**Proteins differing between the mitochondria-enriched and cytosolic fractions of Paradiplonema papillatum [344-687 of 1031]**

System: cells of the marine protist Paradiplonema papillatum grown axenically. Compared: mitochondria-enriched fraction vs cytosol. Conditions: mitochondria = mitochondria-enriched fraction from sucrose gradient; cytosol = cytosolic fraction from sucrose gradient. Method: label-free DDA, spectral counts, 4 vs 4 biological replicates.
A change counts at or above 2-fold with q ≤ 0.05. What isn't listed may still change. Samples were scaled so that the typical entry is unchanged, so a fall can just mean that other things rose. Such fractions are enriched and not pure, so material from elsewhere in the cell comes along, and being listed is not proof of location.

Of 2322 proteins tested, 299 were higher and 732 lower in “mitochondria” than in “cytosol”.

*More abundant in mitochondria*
Long-chain-fatty-acid--CoA ligase 2 (DIPPA_24346.mRNA.1): 6.5-fold, 4/4 agree; Purine nucleoside phosphorylase (DIPPA_23120.mRNA.1): 6.4-fold, 4/4 agree; Glutathione S-transferase P (DIPPA_21573.mRNA.1): 6.4-fold, 4/4 agree; Putative protein disulfide-isomerase DDB_G0275025 (DIPPA_14108.mRNA.1): 6.3-fold, 4/4 agree; DIPPA_04799.mRNA.1: 6.3-fold, 4/4 agree; ATP-dependent protease ATPase subunit HslU1 (DIPPA_00520.mRNA.1): 6.3-fold, 4/4 agree; Alpha-xylosidase (DIPPA_12702.mRNA.1): 6.2-fold, 4/4 agree; DIPPA_07178.mRNA.1: 6-fold, 4/4 agree; Endochitinase 46 (DIPPA_13981.mRNA.1): 5.9-fold, 4/4 agree; hypothetical protein (DIPPA_03039.mRNA.1): 5.9-fold, 4/4 agree; Multidrug resistance protein 1 (DIPPA_20659.mRNA.1): 5.9-fold, 4/4 agree; ADP-ribosylation factor-like protein 8 (DIPPA_31259.mRNA.1): 5.8-fold, 4/4 agree; hypothetical protein conserved (DIPPA_11233.mRNA.1): 5.8-fold, 4/4 agree; hypothetical protein (DIPPA_19686.mRNA.1): 5.7-fold, 4/4 agree; hypothetical protein (DIPPA_33465.mRNA.1): 5.6-fold, 4/4 agree; #MITO 1 Mitoprot #PFAM PF00125.19 Histone Core histone H2A/H2B/H3/H4 #BLASTP_UNIREF90 7e-18 Histone H2B (TR133520__c8_g2_i1__m.32469): 5.6-fold, 4/4 agree; Putative leucine-rich repeat-containing protein DDB_G0290503 (DIPPA_05073.mRNA.1): 5.6-fold, 4/4 agree; conserved hypothetical protein (DIPPA_02896.mRNA.1): 5.5-fold, 4/4 agree; ADP ATP carrier protein (DIPPA_22119.mRNA.1): 5.5-fold, 4/4 agree; hypothetical protein (DIPPA_05928.mRNA.1): 5.4-fold, 4/4 agree; 2-oxoglutarate dehydrogenase mitochondrial (DIPPA_25191.mRNA.1): 5.3-fold, 4/4 agree; DIPPA_24115.mRNA.1: 5.3-fold, 4/4 agree; Cytochrome b-c1 complex subunit Rieske-3 mitochondrial (DIPPA_08181.mRNA.1): 5.3-fold, 4/4 agree; DIPPA_11407.mRNA.1: 5.3-fold, 4/4 agree; Succinate dehydrogenase flavoprotein subunit 1 mitochondrial (DIPPA_14400.mRNA.1): 5.2-fold, 4/4 agree; DIPPA_09456.mRNA.1: 5.2-fold, 4/4 agree.
Aldehyde dehydrogenase family 2 member B4 mitochondrial (DIPPA_01856.mRNA.1): 5.2-fold, 4/4 agree; hypothetical protein (DIPPA_15366.mRNA.1): 5.1-fold, 4/4 agree; ATP synthase gamma chain (DIPPA_19982.mRNA.1): 5.1-fold, 4/4 agree; hypothetical protein (DIPPA_30847.mRNA.1): 5.1-fold, 4/4 agree; hypothetical protein (DIPPA_00675.mRNA.1): 5-fold, 4/4 agree; hypothetical protein DQ04_00321030 (DIPPA_11751.mRNA.1): 5-fold, 4/4 agree; Putative serine protease F56F10.1 (DIPPA_25253.mRNA.1): 4.9-fold, 4/4 agree; DIPPA_16888.mRNA.1: 4.9-fold, 4/4 agree; Arginine deiminase (DIPPA_01189.mRNA.1): 4.8-fold, 4/4 agree; hypothetical protein (DIPPA_18552.mRNA.1): 4.7-fold, 4/4 agree; DIPPA_00151.mRNA.1: 4.7-fold, 4/4 agree; Translocon-associated protein subunit beta (DIPPA_31721.mRNA.1): 4.7-fold, 4/4 agree; hypothetical protein DQ04_01051070 (DIPPA_25050.mRNA.1): 4.6-fold, 4/4 agree; hypothetical protein TM35_000481390 (DIPPA_30843.mRNA.1): 4.6-fold, 4/4 agree; Malate synthase G (DIPPA_25797.mRNA.1): 4.6-fold, 4/4 agree; Calmodulin (DIPPA_33407.mRNA.1): 4.6-fold, 4/4 agree; glycosomal membrane protein (DIPPA_22852.mRNA.1): 4.6-fold, 4/4 agree; Phosphoglycerate kinase glycosomal (DIPPA_32830.mRNA.1): 4.6-fold, 4/4 agree; DIPPA_12040.mRNA.1: 4.5-fold, 4/4 agree; hypothetical protein (DIPPA_14792.mRNA.1): 4.5-fold, 4/4 agree; Uncharacterized serine carboxypeptidase F13S12.6 (DIPPA_27101.mRNA.1): 4.4-fold, 4/4 agree; GTP-binding protein TypA/BipA homolog (DIPPA_32749.mRNA.1): 4.3-fold, 4/4 agree; Cytochrome b5 (DIPPA_24243.mRNA.1): 4.1-fold, 4/4 agree; Calcium-transporting ATPase sarcoplasmic/endoplasmic reticulum type (DIPPA_19759.mRNA.1): 4.1-fold, 4/4 agree; hypothetical protein (DIPPA_12342.mRNA.1): 4-fold, 4/4 agree; hypothetical protein (DIPPA_20646.mRNA.1): 4-fold, 4/4 agree.
hypothetical protein TM35_000016870 (DIPPA_13253.mRNA.1): 3.9-fold, 4/4 agree; Kinesin-3 (DIPPA_28298.mRNA.1): 3.9-fold, 4/4 agree; hypothetical protein (DIPPA_08220.mRNA.1): 3.7-fold, 4/4 agree; DIPPA_02535.mRNA.1: 3.7-fold, 4/4 agree; cytochrome c oxidase subunit V (DIPPA_06444.mRNA.1): 3.6-fold, 4/4 agree; Protein henna (DIPPA_35494.mRNA.1): 3.6-fold, 4/4 agree; hypothetical protein (DIPPA_15338.mRNA.1): 3.6-fold, 4/4 agree; Cocaine esterase (DIPPA_05148.mRNA.1): 3.6-fold, 4/4 agree; Dihydrolipoyllysine-residue succinyltransferase component of 2-oxoglutarate dehydrogenase complex, mitochondrial (DIPPA_17068.mRNA.1): 3.6-fold, 4/4 agree; Mitochondrial phosphate carrier protein (DIPPA_01572.mRNA.1): 3.5-fold, 4/4 agree; threonine 3-dehydrogenase (DIPPA_11409.mRNA.1): 3.5-fold, 4/4 agree; Probable exo-1 4-beta-xylosidase bxlB (DIPPA_09060.mRNA.1): 3.5-fold, 4/4 agree; Ubiquinol-cytochrome-c reductase complex core protein 2 mitochondrial (DIPPA_08341.mRNA.1): 3.5-fold, 4/4 agree; Caltractin (DIPPA_02999.mRNA.1): 3.4-fold, 4/4 agree; Phosphoserine aminotransferase (DIPPA_05902.mRNA.1): 3.4-fold, 4/4 agree; 2-oxoglutarate dehydrogenase mitochondrial (DIPPA_04229.mRNA.1): 3.4-fold, 4/4 agree; Probable leucine aminopeptidase MCYG_03459 (DIPPA_01842.mRNA.1): 3.3-fold, 4/4 agree; DIPPA_25625.mRNA.1: 3.3-fold, 4/4 agree; hypothetical protein (DIPPA_27291.mRNA.1): 3.3-fold, 4/4 agree; ATP synthase subunit delta mitochondrial (DIPPA_08627.mRNA.1): 3.2-fold, 4/4 agree; Histidine ammonia-lyase (DIPPA_12822.mRNA.1): 3.2-fold, 4/4 agree; hypothetical protein (DIPPA_01128.mRNA.1): 3.2-fold, 4/4 agree; Protein P18 mitochondrial (DIPPA_25906.mRNA.1): 3.1-fold, 4/4 agree; Fumarate hydratase class I aerobic (DIPPA_35442.mRNA.1): 3.1-fold, 4/4 agree; hypothetical protein TraAM80_02996 (DIPPA_23529.mRNA.1): 3.1-fold, 4/4 agree; Serine hydroxymethyltransferase 2 (DIPPA_03786.mRNA.1): 3-fold, 4/4 agree.
Lipase (DIPPA_31628.mRNA.1): 3-fold, 4/4 agree; hypothetical protein (DIPPA_00123.mRNA.1): 2.9-fold, 4/4 agree; Probable medium-chain specific acyl-CoA dehydrogenase mitochondrial (DIPPA_17086.mRNA.1): 2.8-fold, 4/4 agree; DIPPA_11695.mRNA.1: 2.8-fold, 4/4 agree; DIPPA_14616.mRNA.1: 2.8-fold, 4/4 agree; DIPPA_01283.mRNA.1: 2.8-fold, 4/4 agree; Thiamine thiazole synthase 2 (DIPPA_34172.mRNA.1): 2.8-fold, 4/4 agree; DIPPA_09249.mRNA.1: 2.7-fold, 4/4 agree; Histone H2B.1 (DIPPA_26287.mRNA.1): 2.7-fold, 4/4 agree; 187-kDa microtubule-associated protein AIR9 (DIPPA_17318.mRNA.1): 2.7-fold, 4/4 agree; 3-hydroxybutyryl-CoA dehydratase-like protein mitochondrial (DIPPA_23484.mRNA.1): 2.7-fold, 4/4 agree; hypothetical protein (DIPPA_02932.mRNA.1): 2.7-fold, 4/4 agree; Methylglutaconyl-CoA hydratase mitochondrial (DIPPA_04118.mRNA.1): 2.6-fold, 4/4 agree; hypothetical protein TM35_000152700 (DIPPA_30477.mRNA.1): 2.6-fold, 4/4 agree; DIPPA_00059.mRNA.1: 2.6-fold, 4/4 agree; DIPPA_06286.mRNA.1: 2.5-fold, 4/4 agree; DEAD-box ATP-dependent RNA helicase 53 (DIPPA_12740.mRNA.1): 2.5-fold, 4/4 agree; Probable 3-hydroxybutyryl-CoA dehydrogenase (DIPPA_18644.mRNA.1): 2.5-fold, 4/4 agree; Glutamate dehydrogenase 2 (DIPPA_30830.mRNA.1): 2.3-fold, 4/4 agree; Glycine-rich protein 2, putative (DIPPA_63332.mRNA.1): 2.2-fold, 4/4 agree; Group 1 truncated hemoglobin GlbN (DIPPA_03199.mRNA.1): 2.2-fold, 4/4 agree; Isovaleryl-CoA dehydrogenase mitochondrial (DIPPA_19927.mRNA.1): 2.2-fold, 4/4 agree; Triosephosphate isomerase (DIPPA_10281.mRNA.1): 2.2-fold, 4/4 agree; ATP synthase subunit beta mitochondrial (DIPPA_22100.mRNA.1): 2.1-fold, 4/4 agree; Gamma-glutamyl phosphate reductase (DIPPA_11377.mRNA.1): 2-fold, 4/4 agree.

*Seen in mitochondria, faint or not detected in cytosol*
Riboflavin biosynthesis protein RibBA (DIPPA_20267.mRNA.1): 4/4 replicates; Chaperone protein ClpB (DIPPA_27285.mRNA.1): 4/4 replicates; DIPPA_11749.mRNA.1: 4/4 replicates; #MITO 0 #PFAM 4 x PF01607.19 CBM_14 Chitin binding Peritrophin-A domain #BLASTP_UNIREF90 - (TR41761__c0_g1_i1__m.5175): 4/4 replicates; hypothetical protein (DIPPA_28015.mRNA.1): 4/4 replicates; Aldehyde dehydrogenase family 3 member I1 chloroplastic (DIPPA_10512.mRNA.1): 4/4 replicates; Phosphoenolpyruvate phosphomutase (DIPPA_32739.mRNA.1): 4/4 replicates; hypothetical protein (DIPPA_29120.mRNA.1): 4/4 replicates; DIPPA_18866.mRNA.1: 4/4 replicates; DIPPA_09698.mRNA.1: 4/4 replicates; ATP-dependent protease ATPase subunit HslU1 (DIPPA_00021.mRNA.1): 4/4 replicates; hypothetical protein (DIPPA_27632.mRNA.1): 4/4 replicates; DIPPA_08232.mRNA.1: 4/4 replicates; #MITO 3 Cello,Mitoprot,HMMTOP #PFAM - #BLASTP_UNIREF90 - (TR84943__c4_g1_i1__m.17116): 4/4 replicates; calmodulin-like protein containing EF hand domain (DIPPA_33891.mRNA.1): 4/4 replicates; Mitochondrial phosphate carrier protein 3 mitochondrial (DIPPA_35946.mRNA.1): 4/4 replicates.
DIPPA_08929.mRNA.1: 4/4 replicates; DIPPA_16854.mRNA.1: 4/4 replicates; hypothetical protein (DIPPA_23381.mRNA.1): 4/4 replicates; hypothetical protein (DIPPA_10407.mRNA.1): 4/4 replicates; hypothetical protein (DIPPA_18533.mRNA.1): 4/4 replicates; hypothetical protein (DIPPA_34541.mRNA.1): 4/4 replicates; DIPPA_16912.mRNA.1: 4/4 replicates; Paramyosin (DIPPA_11636.mRNA.1): 4/4 replicates; Tripeptidyl-peptidase sed2 (DIPPA_04587.mRNA.1): 4/4 replicates.

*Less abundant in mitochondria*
DIPPA_10731.mRNA.1: 14-fold, 4/4 agree; DIPPA_00523.mRNA.1: 14-fold, 4/4 agree; DIPPA_28765.mRNA.1: 14-fold, 4/4 agree; 60S ribosomal protein L7 (DIPPA_31879.mRNA.1): 14-fold, 4/4 agree; Serine/threonine-protein kinase AFC2 (DIPPA_05595.mRNA.1): 14-fold, 4/4 agree; Ubiquitin-conjugating enzyme E2 10 (DIPPA_26227.mRNA.1): 14-fold, 4/4 agree; DIPPA_16555.mRNA.1: 14-fold, 4/4 agree; hypothetical protein (DIPPA_18919.mRNA.1): 14-fold, 4/4 agree; #MITO 0 #PFAM 2 x PF00076.17 RRM_1 RNA recognition motif. (a.k.a. RRM, RBD, or RNP domain) (TR81665__c0_g1_i1__m.16197): 14-fold, 4/4 agree; DIPPA_16497.mRNA.1: 13-fold, 4/4 agree; Glutathione S-transferase 1 isoform D (DIPPA_20103.mRNA.1): 13-fold, 4/4 agree; DIPPA_22642.mRNA.1: 12-fold, 4/4 agree; DIPPA_07782.mRNA.1: 12-fold, 4/4 agree; Bifunctional purine biosynthesis protein ADE17 (DIPPA_30071.mRNA.1): 12-fold, 4/4 agree; DIPPA_06228.mRNA.1: 12-fold, 4/4 agree; DIPPA_23476.mRNA.1: 12-fold, 4/4 agree; DIPPA_22991.mRNA.1: 12-fold, 4/4 agree; DIPPA_23040.mRNA.1: 12-fold, 4/4 agree; DIPPA_05161.mRNA.1: 12-fold, 4/4 agree; DIPPA_09352.mRNA.1: 11-fold, 4/4 agree; 60S acidic ribosomal protein P0-1 (DIPPA_21500.mRNA.1): 11-fold, 4/4 agree; DIPPA_02875.mRNA.1: 10-fold, 4/4 agree; 60S ribosomal protein L22 (DIPPA_31488.mRNA.1): 10-fold, 4/4 agree; DIPPA_11063.mRNA.1: 10-fold, 4/4 agree.
DIPPA_22282.mRNA.1: 10-fold, 4/4 agree; DIPPA_09048.mRNA.1: 10-fold, 4/4 agree; 40S ribosomal protein S17-3 (DIPPA_21498.mRNA.1): 10-fold, 4/4 agree; 60S ribosomal protein L35-3 (DIPPA_13603.mRNA.1): 10-fold, 4/4 agree; DIPPA_04117.mRNA.1: 9.9-fold, 4/4 agree; Protein phosphatase 1 regulatory subunit SDS22 (DIPPA_04312.mRNA.1): 9.7-fold, 4/4 agree; Cold shock protein 1 (DIPPA_14339.mRNA.1): 9.6-fold, 4/4 agree; Flagellar calcium-binding protein (DIPPA_28113.mRNA.1): 9.6-fold, 4/4 agree; hypothetical protein (DIPPA_19701.mRNA.1): 9.5-fold, 4/4 agree; 60S ribosomal protein L18a-2 (DIPPA_06574.mRNA.1): 9.5-fold, 4/4 agree; Apoptosis inhibitor 5-like protein API5 (DIPPA_20627.mRNA.1): 9.4-fold, 4/4 agree; 60S ribosomal protein L11-1 (DIPPA_24802.mRNA.1): 9.4-fold, 4/4 agree; 60S ribosomal protein L15 (DIPPA_03970.mRNA.1): 9.3-fold, 4/4 agree; DIPPA_00024.mRNA.1: 9.2-fold, 4/4 agree; hypothetical protein (DIPPA_32260.mRNA.1): 9.2-fold, 4/4 agree; 60S ribosomal protein L6 (DIPPA_12853.mRNA.1): 9.1-fold, 4/4 agree; Guanosine nucleotide diphosphate dissociation inhibitor 2 (DIPPA_16038.mRNA.1): 9.1-fold, 4/4 agree; DIPPA_32619.mRNA.1: 9-fold, 4/4 agree; DIPPA_08356.mRNA.1: 8.8-fold, 4/4 agree; Putative tyrosine phosphatase 067L (DIPPA_23956.mRNA.1): 8.5-fold, 4/4 agree; DIPPA_10323.mRNA.1: 8.5-fold, 4/4 agree; 40S ribosomal protein S7 (DIPPA_05840.mRNA.1): 8.4-fold, 4/4 agree; Enolase (DIPPA_01831.mRNA.1): 8.3-fold, 4/4 agree; 60S ribosomal protein L25 (DIPPA_21520.mRNA.1): 8-fold, 4/4 agree.
Polyadenylate-binding protein-interacting protein 8 (DIPPA_35940.mRNA.1): 7.9-fold, 4/4 agree; DIPPA_13491.mRNA.1: 7.8-fold, 4/4 agree; RNA-binding protein fusilli (DIPPA_23095.mRNA.1): 7.7-fold, 4/4 agree; Inosine-5'-monophosphate dehydrogenase (DIPPA_26423.mRNA.1): 7.6-fold, 4/4 agree; Mitogen-activated protein kinase kinase kinase A (DIPPA_22175.mRNA.1): 7.5-fold, 4/4 agree; hypothetical protein (DIPPA_24062.mRNA.1): 7.3-fold, 4/4 agree; Prolyl endopeptidase (DIPPA_01194.mRNA.1): 7.3-fold, 4/4 agree; hypothetical protein (DIPPA_25972.mRNA.1): 7.3-fold, 4/4 agree; 60S ribosomal protein L34 (DIPPA_09663.mRNA.1): 7.2-fold, 4/4 agree; DIPPA_10736.mRNA.1: 7.2-fold, 4/4 agree; DIPPA_19270.mRNA.1: 7-fold, 4/4 agree; Probable secretory pathway GDP dissociation inhibitor 1 (DIPPA_00043.mRNA.1): 6.9-fold, 4/4 agree; Casein kinase I (DIPPA_00833.mRNA.1): 6.9-fold, 4/4 agree; hypothetical protein (DIPPA_25904.mRNA.1): 6.8-fold, 4/4 agree; hypothetical protein (DIPPA_19967.mRNA.1): 6.6-fold, 4/4 agree; 60S acidic ribosomal protein P1 (DIPPA_32030.mRNA.1): 6.6-fold, 4/4 agree; DIPPA_12052.mRNA.1: 6.6-fold, 4/4 agree; DIPPA_03130.mRNA.1: 6.6-fold, 4/4 agree; Replication protein A 70 kDa DNA-binding subunit C (DIPPA_33311.mRNA.1): 6.5-fold, 4/4 agree; DIPPA_22687.mRNA.1: 6.4-fold, 4/4 agree; 40S ribosomal protein S19-1 (DIPPA_24815.mRNA.1): 6.3-fold, 4/4 agree; hypothetical protein (DIPPA_12072.mRNA.1): 6.2-fold, 4/4 agree; DIPPA_01907.mRNA.1: 6.2-fold, 4/4 agree; DIPPA_18431.mRNA.1: 6.1-fold, 4/4 agree.
DIPPA_05599.mRNA.1: 6.1-fold, 4/4 agree; DIPPA_07822.mRNA.1: 6-fold, 4/4 agree; NADH-cytochrome b5 reductase 2 (DIPPA_03340.mRNA.1): 6-fold, 4/4 agree; hypothetical protein (DIPPA_01165.mRNA.1): 6-fold, 4/4 agree; Glutamate dehydrogenase 2 (DIPPA_30827.mRNA.1): 6-fold, 4/4 agree; hypothetical protein TraAM80_06864 (DIPPA_05558.mRNA.1): 5.8-fold, 4/4 agree; hypothetical protein (DIPPA_10005.mRNA.1): 5.7-fold, 4/4 agree; hypothetical protein (DIPPA_25519.mRNA.1): 5.7-fold, 4/4 agree; hypothetical protein (DIPPA_02798.mRNA.1): 5.6-fold, 4/4 agree; GMP synthase (DIPPA_15033.mRNA.1): 5.6-fold, 4/4 agree; hypothetical protein (DIPPA_00719.mRNA.1): 5.5-fold, 4/4 agree; DIPPA_26691.mRNA.1: 5.4-fold, 4/4 agree; V-type proton ATPase subunit F (DIPPA_16301.mRNA.1): 5.4-fold, 4/4 agree; Heat shock 70 kDa protein (DIPPA_22115.mRNA.1): 5.4-fold, 4/4 agree; 60S ribosomal protein L32-A (DIPPA_24472.mRNA.1): 5.1-fold, 4/4 agree; hypothetical protein (DIPPA_28515.mRNA.1): 5-fold, 4/4 agree; 60S ribosomal protein L13 (DIPPA_26684.mRNA.1): 5-fold, 4/4 agree; DIPPA_21649.mRNA.1: 4.9-fold, 4/4 agree; argonaute-like protein 1 (DIPPA_13995.mRNA.1): 4.8-fold, 4/4 agree; hypothetical protein (DIPPA_20171.mRNA.1): 4.7-fold, 4/4 agree; hypothetical protein (DIPPA_30384.mRNA.1): 4.7-fold, 4/4 agree; 40S ribosomal protein S18 (DIPPA_24880.mRNA.1): 4.7-fold, 4/4 agree; Centromere/microtubule-binding protein cbf5 (DIPPA_27239.mRNA.1): 4.7-fold, 4/4 agree; GTP-binding nuclear protein spi1 (DIPPA_28055.mRNA.1): 4.7-fold, 4/4 agree.
DIPPA_26973.mRNA.1: 4.6-fold, 4/4 agree; DIPPA_08178.mRNA.1: 4.6-fold, 4/4 agree; RNA-binding protein sym-2 (DIPPA_13695.mRNA.1): 4.6-fold, 4/4 agree; hypothetical protein (DIPPA_12115.mRNA.1): 4.5-fold, 4/4 agree; 5-methyltetrahydropteroyltriglutamate--homocysteine methyltransferase (DIPPA_15658.mRNA.1): 4.4-fold, 4/4 agree; DIPPA_02902.mRNA.1: 4.4-fold, 4/4 agree; Serine/threonine-protein phosphatase alpha-2 isoform (DIPPA_07733.mRNA.1): 4.3-fold, 4/4 agree; 40S ribosomal protein S27 (DIPPA_24589.mRNA.1): 4.2-fold, 4/4 agree; Sex-lethal homolog (DIPPA_10225.mRNA.1): 4-fold, 4/4 agree; Heat shock protein 70 2 (DIPPA_35637.mRNA.1): 4-fold, 4/4 agree; DIPPA_18722.mRNA.1: 4-fold, 4/4 agree; 60S ribosomal protein L28 (DIPPA_09647.mRNA.1): 3.9-fold, 4/4 agree.

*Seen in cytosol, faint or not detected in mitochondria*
DIPPA_22287.mRNA.1: 4/4 replicates; hypothetical protein (DIPPA_20613.mRNA.1): 4/4 replicates; Regulator of nonsense transcripts 1 homolog (DIPPA_15714.mRNA.1): 4/4 replicates; DIPPA_07350.mRNA.1: 4/4 replicates; Thermospermine synthase ACAULIS5 (DIPPA_31118.mRNA.1): 4/4 replicates; hypothetical protein (DIPPA_08246.mRNA.1): 3/4 replicates; Major vault protein (DIPPA_21414.mRNA.1): 4/4 replicates; Protein elav (DIPPA_06235.mRNA.1): 4/4 replicates; 40S ribosomal protein S6 (DIPPA_30300.mRNA.1): 4/4 replicates; DIPPA_06384.mRNA.1: 4/4 replicates; Eukaryotic translation initiation factor 3 subunit E (DIPPA_24421.mRNA.1): 4/4 replicates; DIPPA_05398.mRNA.1: 4/4 replicates; CBL-interacting protein kinase 23 (DIPPA_16986.mRNA.1): 4/4 replicates; Protein decapping 5 (DIPPA_06896.mRNA.1): 4/4 replicates; Eukaryotic translation initiation factor 5A-3 (DIPPA_06388.mRNA.1): 4/4 replicates; Hsp90 co-chaperone Cdc37 (DIPPA_27174.mRNA.1): 4/4 replicates; 14-3-3 protein 2 (DIPPA_34873.mRNA.1): 4/4 replicates; Phosphoribosylformylglycinamidine synthase (DIPPA_03985.mRNA.1): 4/4 replicates; Cysteine synthase chloroplastic/chromoplastic (DIPPA_29368.mRNA.1): 4/4 replicates; Proteasome subunit alpha type-6 (DIPPA_15780.mRNA.1): 4/4 replicates; Importin subunit alpha-4 (DIPPA_01787.mRNA.1): 4/4 replicates; Proteasome subunit alpha type-7 (DIPPA_26007.mRNA.1): 4/4 replicates; DIPPA_26141.mRNA.1: 4/4 replicates; Uncharacterized protein C458.02c (DIPPA_19854.mRNA.1): 4/4 replicates; DIPPA_18234.mRNA.1: 4/4 replicates; Acyl-CoA-binding protein (DIPPA_25346.mRNA.1): 4/4 replicates; Probable proteasome subunit beta type-1 (DIPPA_12898.mRNA.1): 4/4 replicates; Nitrile-specifier protein 5 (DIPPA_03615.mRNA.1): 4/4 replicates; hypothetical protein (DIPPA_32710.mRNA.1): 4/4 replicates.
Eukaryotic translation initiation factor 2 subunit alpha (DIPPA_18813.mRNA.1): 4/4 replicates; hypothetical protein Tco025E_06130 (DIPPA_07446.mRNA.1): 4/4 replicates; hypothetical protein (DIPPA_31912.mRNA.1): 4/4 replicates; DIPPA_23738.mRNA.1: 4/4 replicates; Eukaryotic translation initiation factor 3 subunit I (DIPPA_07150.mRNA.1): 4/4 replicates; hypothetical protein (DIPPA_14401.mRNA.1): 4/4 replicates; DIPPA_35326.mRNA.1: 4/4 replicates; Aminopeptidase M1 (DIPPA_06897.mRNA.1): 4/4 replicates; hypothetical protein (DIPPA_10743.mRNA.1): 4/4 replicates; Bifunctional protein FolD 2 (DIPPA_07302.mRNA.1): 4/4 replicates; DIPPA_08524.mRNA.1: 4/4 replicates; Cullin-associated NEDD8-dissociated protein 1 (DIPPA_02278.mRNA.2): 4/4 replicates; DIPPA_06331.mRNA.1: 4/4 replicates; 2 3-bisphosphoglycerate-independent phosphoglycerate mutase (DIPPA_26814.mRNA.1): 4/4 replicates; TPR repeat-containing thioredoxin TDX (DIPPA_06816.mRNA.1): 4/4 replicates; Heat shock protein homolog SSE1 (DIPPA_00430.mRNA.1): 4/4 replicates; DIPPA_02950.mRNA.1: 4/4 replicates; Eukaryotic peptide chain release factor GTP-binding subunit (DIPPA_26593.mRNA.1): 4/4 replicates; 60S ribosomal protein L16-A (DIPPA_07348.mRNA.1): 4/4 replicates; Eukaryotic translation initiation factor 5 (DIPPA_08118.mRNA.1): 4/4 replicates; Acetyl-CoA carboxylase (DIPPA_05004.mRNA.1): 4/4 replicates; kinesin (DIPPA_11432.mRNA.1): 4/4 replicates; Ubiquitin-conjugating enzyme E2-16 kDa (DIPPA_31883.mRNA.1): 4/4 replicates; DIPPA_28257.mRNA.1: 4/4 replicates; DIPPA_02089.mRNA.1: 4/4 replicates; hypothetical protein (DIPPA_12128.mRNA.1): 4/4 replicates; Aldose 1-epimerase (DIPPA_35140.mRNA.1): 4/4 replicates; SCF ubiquitin ligase complex protein SKP1a (DIPPA_18549.mRNA.1): 4/4 replicates; Major vault protein (DIPPA_16419.mRNA.1): 4/4 replicates.
DIPPA_15177.mRNA.1: 4/4 replicates; Proteasome subunit alpha type-2 (DIPPA_14231.mRNA.1): 4/4 replicates; DIPPA_04470.mRNA.1: 4/4 replicates; BTB/POZ domain-containing protein At2g30600 (DIPPA_31694.mRNA.1): 4/4 replicates; DIPPA_14072.mRNA.1: 4/4 replicates; 25 kDa elongation factor 1-beta (DIPPA_01521.mRNA.1): 4/4 replicates; Diaminopimelate decarboxylase (DIPPA_04618.mRNA.1): 4/4 replicates; ABC transporter E family member 2 (DIPPA_17707.mRNA.1): 4/4 replicates; Methylenetetrahydrofolate reductase 2 (DIPPA_34756.mRNA.1): 4/4 replicates; D-3-phosphoglycerate dehydrogenase (DIPPA_27283.mRNA.1): 4/4 replicates; Tyrosine aminotransferase (DIPPA_24329.mRNA.1): 4/4 replicates; Probable valine--tRNA ligase cytoplasmic (DIPPA_28163.mRNA.1): 4/4 replicates; Ubiquitin-like modifier-activating enzyme 1 (DIPPA_21434.mRNA.1): 4/4 replicates; Protein couch potato (DIPPA_21447.mRNA.1): 4/4 replicates; DIPPA_26661.mRNA.1: 4/4 replicates; Protein phosphatase 2C (DIPPA_12955.mRNA.1): 4/4 replicates; Glycine--tRNA ligase (DIPPA_11895.mRNA.1): 4/4 replicates; Saccharopine dehydrogenase (DIPPA_25074.mRNA.1): 4/4 replicates; Serine--tRNA ligase (DIPPA_04467.mRNA.1): 4/4 replicates; DIPPA_01255.mRNA.1: 4/4 replicates; Probable nucleoredoxin 1 (DIPPA_29025.mRNA.1): 4/4 replicates; Tyrosine--tRNA ligase 2, cytoplasmic (DIPPA_28314.mRNA.1): 4/4 replicates; Eukaryotic translation initiation factor 3 subunit C (DIPPA_25824.mRNA.1): 4/4 replicates; Transportin-1 (DIPPA_19147.mRNA.1): 4/4 replicates; Adenylyl cyclase-associated protein (DIPPA_00104.mRNA.1): 4/4 replicates; Uncharacterized protein At2g34160 (DIPPA_07221.mRNA.1): 4/4 replicates; Aspartate--tRNA ligase cytoplasmic (DIPPA_04483.mRNA.1): 4/4 replicates; DIPPA_27234.mRNA.1: 4/4 replicates; hypothetical protein (DIPPA_12058.mRNA.1): 4/4 replicates.
hypothetical protein (DIPPA_19936.mRNA.1): 4/4 replicates; DIPPA_60679.mRNA.1: 3/4 replicates; hypothetical protein (DIPPA_19400.mRNA.1): 4/4 replicates; Cys-Gly metallodipeptidase DUG1 (DIPPA_04565.mRNA.1): 4/4 replicates; 60S ribosomal protein L30 (DIPPA_13634.mRNA.1): 4/4 replicates; Bifunctional aspartokinase/homoserine dehydrogenase 2 chloroplastic (DIPPA_00509.mRNA.1): 4/4 replicates; 60S ribosomal protein L22 (DIPPA_34621.mRNA.1): 4/4 replicates; Ubiquitin-activating enzyme E1 2 (DIPPA_11655.mRNA.1): 4/4 replicates; hypothetical protein (DIPPA_30398.mRNA.1): 4/4 replicates; Protein sum2 (DIPPA_04440.mRNA.1): 4/4 replicates; CTP synthase (DIPPA_17844.mRNA.1): 4/4 replicates; ABC transporter F family member 1 (DIPPA_15584.mRNA.1): 4/4 replicates; 60S ribosomal protein L17 (DIPPA_17497.mRNA.1): 4/4 replicates; Eukaryotic translation initiation factor 3 subunit D (DIPPA_08739.mRNA.1): 4/4 replicates; DIPPA_03368.mRNA.1: 4/4 replicates; DIPPA_06429.mRNA.1: 4/4 replicates; DIPPA_04328.mRNA.1: 4/4 replicates; Putative nucleosome assembly protein C364.06 (DIPPA_04500.mRNA.1): 4/4 replicates; Threonine--tRNA ligase cytoplasmic (DIPPA_01624.mRNA.1): 4/4 replicates; 3-hydroxyanthranilate 3 4-dioxygenase (DIPPA_14349.mRNA.1): 4/4 replicates; hypothetical protein (DIPPA_02225.mRNA.1): 4/4 replicates.